# pik3r1, Phosphatidylinositol 3-kinase regulatory subunit alpha in Danio rerio [B0S6V7]

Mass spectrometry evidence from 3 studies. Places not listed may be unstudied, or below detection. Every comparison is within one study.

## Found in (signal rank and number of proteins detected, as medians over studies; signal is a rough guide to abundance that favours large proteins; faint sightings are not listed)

sperm	no. 3100 of 4700 (1 study)
PAC2 cells	no. 3800 of 6400 (1 study)
larval trunk	no. 4700 of 6800 (1 study)